## ZMO0428, FeS assembly SUF system protein, Zymomonas mobilis

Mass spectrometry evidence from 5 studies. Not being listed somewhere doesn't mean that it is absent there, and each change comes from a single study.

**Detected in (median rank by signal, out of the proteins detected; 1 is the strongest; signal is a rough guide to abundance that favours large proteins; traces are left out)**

  cultured cells — rank 1100 of 1500 (1 study)

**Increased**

  Zymomonas mobilis ZM4 cultures in minimal glucose medium | oxygen exposure for 30 min vs anaerobic time zero | 1.6-fold (n=3)
  Zymomonas mobilis ZM4 cultures in minimal glucose medium | oxygen exposure for 60 min vs anaerobic time zero | 1.8-fold (n=3)
  Zymomonas mobilis ZM4 cultures in minimal glucose medium | oxygen exposure for 120 min vs anaerobic time zero | 2.2-fold (n=3)
  Zymomonas mobilis ZM4 cells grown in rich medium with glucose | aerobic vs anaerobic growth, rich medium, growth phase | 3.3-fold (n=3)
  Zymomonas mobilis ZM4 cells grown in rich medium with glucose | aerobic vs anaerobic growth, rich medium, stationary phase | 4.4-fold (n=3)
  Zymomonas mobilis ZM4 cultures grown anaerobically | 0.15 M isobutanol vs untreated minimal medium | 1.7-fold (n=4)

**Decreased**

  anaerobic minimal-medium cultures of Zymomonas mobilis ZM4 grown on glucose | 6 h vs first sample during ammonium-limited shift to N2 fixation | 1.6-fold (n=3)